== Med4 (Mediator of RNA polymerase II transcription subunit 4), Mus musculus ==

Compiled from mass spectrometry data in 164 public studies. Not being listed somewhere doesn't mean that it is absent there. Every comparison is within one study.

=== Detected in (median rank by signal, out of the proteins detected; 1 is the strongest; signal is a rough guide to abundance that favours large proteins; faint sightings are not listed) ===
  colon (Mus musculus with Citrobacter rodentium)	no. 770 of 4700 (1 study)
  spermatocytes	no. 1800 of 7000 (1 study)
  cortical cultures	no. 720 of 1100 (1 study)
  lung tumor-derived cells	no. 940 of 1800 (1 study)
  neural stem cells	no. 1700 of 6000 (2 studies, 1200 to 2300)
  Hoxb8 progenitor cells	no. 1600 of 4800 (1 study)
  spermatogonia	no. 2000 of 7300 (1 study)
  Hoxb8-derived neutrophils	no. 1800 of 3900 (1 study)
  mini-oocytes	no. 2300 of 6000 (1 study)
  Th17 cells	no. 2300 of 6000 (1 study)
  embryo head	no. 2600 of 7400 (1 study)
  fetal liver HSPCs	no. 1800 of 3300 (1 study)
  round spermatids	no. 2600 of 7000 (1 study)
  pancreatic cancer organoids	no. 2200 of 5100 (1 study)
  full-grown oocytes	no. 2000 of 4200 (1 study)
  Hepa 1-6 cells	no. 2500 of 6100 (2 studies, 1900 to 3000)
  mast cells	no. 2600 of 6600 (1 study)
  KP-1 cells	no. 2000 of 3600 (1 study)
  dentate gyrus granule cell layer	no. 2100 of 3700 (1 study)
  spinal cord stem cell cultures	no. 3000 of 7700 (1 study)
  kidney glomerulus	no. 3300 of 8800 (1 study)
  iKras PDAC cells	no. 2600 of 5100 (1 study)
  gastruloids	no. 2500 of 5000 (1 study)
  kidney	no. 3100 of 7100 (4 studies, 2700 to 5800)
  hematopoietic progenitor cells	no. 3000 of 6600 (1 study)
  nucleus accumbens	no. 2700 of 5400 (1 study)
  KPK cells	no. 2300 of 3700 (1 study)
  hepatoma cells	no. 3500 of 8600 (1 study)
  testis	no. 3200 of 7200 (3 studies, 2300 to 4400)
  immortalized bone marrow-derived macrophages	no. 2800 of 5100 (1 study)
  blood progenitor cells	no. 3500 of 8300 (1 study)
  Ba/F3 cells	no. 3000 of 5700 (1 study)
  embryo	no. 3000 of 5400 (2 studies, 2800 to 3100)
  forebrain	no. 3600 of 7600 (1 study)
  liver	no. 3300 of 6500 (8 studies, middle half 2800 to 4000)
  naive CD4+ T cells	no. 2800 of 4500 (1 study)
  preCFU-E bone marrow progenitors	no. 2700 of 4400 (1 study)
  pluripotent stem cells	no. 3400 of 7000 (1 study)
  neocortex	no. 3000 of 5100 (1 study)
  hepatocytes	no. 3600 of 7700 (2 studies, 2100 to 5200)
  BV-2 cells	no. 3500 of 7100 (2 studies, 2900 to 4200)
  embryonic stem cells	no. 3100 of 5500 (18 studies, middle half 2800 to 3300)
  pancreatic cancer cells	no. 3600 of 7100 (1 study)
  Th2 cells	no. 3600 of 7200 (1 study)
  E0771 cells	no. 3300 of 6000 (1 study)
  pancreatic epithelial cells	no. 3100 of 5400 (1 study)
  colon epithelial cells	no. 3600 of 6800 (1 study)
  MII oocytes	no. 3100 of 5200 (2 studies, 2600 to 3600)
  colon epithelium (Mus musculus with Citrobacter rodentium)	no. 3400 of 6300 (1 study)
  CLU177 cells	no. 2800 of 4100 (1 study)
  mIMCD-3 cells	no. 3100 of 5100 (2 studies, 3000 to 3200)
  cortical neurons (Mus musculus with West Nile virus)	no. 3100 of 4800 (1 study)
  astrocytes	no. 3500 of 6400 (2 studies, 2800 to 4300)
  muscle stem cells	no. 3700 of 6900 (1 study)
  CD4+ T cells	no. 3700 of 7100 (5 studies, 3100 to 5400)
  intestine	no. 3900 of 7800 (2 studies, 3400 to 4500)
  activated B cells	no. 4000 of 7800 (2 studies, 3700 to 4200)
  podocytes	no. 3900 of 7400 (1 study)
  head	no. 3500 of 5800 (1 study)
  cytotoxic T cells	no. 3700 of 6700 (4 studies, 2800 to 4400)
  natural killer cells	no. 3100 of 4600 (1 study)
  MutuDC cells	no. 3700 of 6400 (1 study)
  somites	no. 4000 of 7500 (1 study)
  primary myoblasts	no. 3600 of 6000 (1 study)
  ML-1 cells	no. 3900 of 7000 (1 study)
  anterior presomitic mesoderm	no. 4100 of 7500 (1 study)
  striatum	no. 3400 of 5100 (1 study)
  MH22a cells	no. 3800 of 6300 (1 study)
  lung adenocarcinoma cells	no. 3500 of 5500 (1 study)
  CD8+ T cells	no. 3900 of 6800 (10 studies, middle half 2800 to 4400)
  MEF cells	no. 3500 of 5100 (1 study)
  posterior presomitic mesoderm	no. 4200 of 7400 (1 study)
  microglia	no. 4100 of 7000 (5 studies, 3200 to 5100)
  IMG microglial cells	no. 4400 of 7700 (2 studies, 3800 to 4900)
  spleen	no. 4400 of 7900 (4 studies, 4200 to 5500)
  BMA3.1A7 cells	no. 3700 of 5500 (1 study)
  glomerulus	no. 4300 of 7400 (2 studies, 2800 to 5800)
  femur	no. 4000 of 6200 (1 study)
  embryonic fibroblasts	no. 4200 of 6900 (9 studies, middle half 3100 to 4300)
  bone marrow inflammatory monocytes	no. 4100 of 6700 (1 study)
  T cells	no. 4200 of 6800 (2 studies, 3300 to 5000)
  thymus	no. 4500 of 7900 (2 studies, 3900 to 5200)
  NIH-3T3 cells	no. 4200 of 6800 (2 studies, 3900 to 4500)
  peritoneal macrophages	no. 4200 of 6800 (1 study)
  small cell lung cancer cells	no. 3900 of 5700 (1 study)
  lung	no. 4800 of 8500 (4 studies, 2600 to 6200)
  ovary	no. 4600 of 7900 (1 study)
  primary neurons	no. 5100 of 9200 (1 study)
  retina	no. 4700 of 7700 (1 study)
  cortical neurons	no. 4500 of 6900 (3 studies, 3200 to 4600)
  fibroblasts	no. 4900 of 7900 (1 study)
  B16-F10 cells	no. 4700 of 7400 (1 study)
  forearm bone	no. 4400 of 6400 (1 study)
  B cells	no. 4700 of 7200 (2 studies, 4500 to 4800)
  lymph node T cells	no. 4700 of 7000 (1 study)
  spinal cord macrophages	no. 5200 of 8400 (1 study)
  hippocampus	no. 4700 of 6700 (1 study)
  brain	no. 5000 of 7600 (6 studies, 3300 to 6400)
  glomeruli	no. 6000 of 9700 (1 study)

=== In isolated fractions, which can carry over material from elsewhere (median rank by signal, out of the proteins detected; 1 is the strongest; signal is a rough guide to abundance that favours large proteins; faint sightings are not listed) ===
  brain, pericentric heterochromatin	no. 780 of 2800 (1 study)
  embryonic stem cells, nucleus	no. 1900 of 6700 (1 study)

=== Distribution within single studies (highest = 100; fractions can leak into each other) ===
  BV-2 cells 100, microglia 74, cultured microglia 25

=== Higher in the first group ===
  LPS + IL-4 stimulation vs naive, in primary B cells from mouse lymph nodes, activated in culture: 4.5-fold (n=3)
  activated vs naive, in primary B cells from mouse lymph nodes: 1.8-fold (n=3)
  wild-type C. rodentium-attached cells (6 dpi) vs uninfected, in EpCAM+ colonic epithelial cells sorted from distal colon of C57BL/6 mice: 1.4-fold (n=3)
  CRM12 C. rodentium-attached cells (6 dpi) vs uninfected, in EpCAM+ colonic epithelial cells sorted from distal colon of C57BL/6 mice: 1.4-fold (n=3)
  LPS (6 h) vs untreated, in MARCKS knockout cells, in immortalized mouse macrophages with CRISPR MARCKS knockout: 4.3-fold (n=3)
  LPS (24 h) vs untreated, in MARCKS knockout cells, in immortalized mouse macrophages with CRISPR MARCKS knockout: 6.2-fold (n=3)
  low arginine vs normal arginine medium, both with GCN2iB, in mouse MBEC4 brain microvascular endothelial cells: 1.6-fold (n=3)
  GCN2iB vs DMSO, in low arginine medium, in mouse MBEC4 brain microvascular endothelial cells: 1.5-fold (n=3)
  postnatal day 15 vs day 10, in oocytes isolated from mouse ovaries: 1.7-fold (n=6)

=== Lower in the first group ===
  Myc knockout vs control, in splenic follicular B cells from mice, sorted and activated in culture with anti-IgM and IL-4 for 24 h: 1.6-fold (n=3)
  50 nM rapamycin (40 h) vs DMSO in Ctu1 knockout cells, in mouse EPP2 pancreatic cancer cells with doxycycline-induced Cas9: 1.5-fold (n=5)
  Slc33a1 knockout with empty vector vs Slc33a1 cDNA add-back, in Slc33a1 knockout KPK mouse lung cancer cells: 1.6-fold (n=3)
  alectinib vs DMSO, in mouse lung tumor-derived cells expressing Eml4-Alk variant 1: 4.2-fold (n=4)
  lorlatinib vs DMSO, in mouse lung tumor-derived cells expressing Eml4-Alk variant 1: 2.5-fold (n=4)
  IgE and IL-33 vs untreated, in cultured primary mouse mast cells: 1.6-fold (n=4)
  IgE, IL-4 and IL-33 vs untreated, in cultured primary mouse mast cells: 2-fold (n=4)
  ERK inhibitor (24 h) vs DMSO, in primary myoblasts isolated from mouse gastrocnemius muscle and expanded in culture: 1.9-fold (n=3)

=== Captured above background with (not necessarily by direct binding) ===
  IFT140 pull-down vs GFP control pull-down, in Wdr35 knockout embryos, in immunoprecipitates from E11.5 mouse embryos: quantified only in KO IFT140 IP (n=6)
  biotin-labelled p300 proximity pull-down vs no-biotin control, in streptavidin pull-downs from mouse embryonic stem cells expressing a p300 proximity-labelling fusion: quantified only in Plus biotin (n=6)

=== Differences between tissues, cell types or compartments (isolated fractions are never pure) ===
  kidney vs brain, in Mus musculus: 1.4-fold higher (n=2)